## Tsga10 Testis-specific gene 10 protein in Mus musculus [Q6NY15]

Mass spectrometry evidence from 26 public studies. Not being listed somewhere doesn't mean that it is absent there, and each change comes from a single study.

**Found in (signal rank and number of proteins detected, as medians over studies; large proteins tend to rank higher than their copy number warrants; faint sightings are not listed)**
forebrain | #710 of 7600 (1 study)
peritoneal macrophages | #680 of 6800 (1 study)
alveolar type 2 cells | #570 of 3700 (1 study)
splenic red pulp macrophages | #1500 of 6400 (1 study)
cortical GFP-negative cells | #1700 of 4700 (1 study)
testis | #2000 of 5900 (5 studies, 320 to 6700)
astrocytes | #2000 of 6200 (1 study)
round spermatids | #2300 of 6100 (2 studies, 1900 to 2700)
sperm | #2000 of 4200 (1 study)
mini-oocytes | #2500 of 6000 (1 study)
MutuDC cells | #2800 of 5200 (1 study)
lung | #3900 of 6600 (6 studies, 250 to 5300)
striatum | #4600 of 7200 (2 studies, 3900 to 5200)
spermatocytes | #4800 of 7000 (1 study)

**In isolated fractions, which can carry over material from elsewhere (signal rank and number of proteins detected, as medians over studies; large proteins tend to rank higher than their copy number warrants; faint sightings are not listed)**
embryonic stem cells, acid-extracted histones | #310 of 1200 (1 study)

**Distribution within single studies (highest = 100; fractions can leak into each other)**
paw skin 100
septum 100, striatum 55, tectum 44, hippocampus 39, down to frontal cortex 38

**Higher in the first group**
4F mini-oocytes (day 21) vs in vivo fully grown oocytes — oocyte-like cells (mini-oocytes) induced in culture from mouse embryonic stem cells vs fully grown oocytes collected from ovaries of mice — 4.4× (n=3)
8F mini-oocytes (day 21) vs in vivo fully grown oocytes — oocyte-like cells (mini-oocytes) induced in culture from mouse embryonic stem cells vs fully grown oocytes collected from ovaries of mice — 2.2× (n=3)
zygotene vs leptotene spermatocytes — sorted male germ cells from mouse testis — 7.1× (n=3)

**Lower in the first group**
Mov10l1 conditional knockout vs littermate control — testes of adult mice — 2.3× (n=5)

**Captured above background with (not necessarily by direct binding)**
PSD95 intrabody-TurboID vs control TurboID, wild-type mice, 1 month — biotinylated proteins captured from hippocampal CA1 pyramidal neurons of mice — 3× (n=4)
PSD95 intrabody-TurboID vs control TurboID — biotinylated proteins captured from hippocampal CA1 pyramidal neurons of mice — 2.5× (n=4)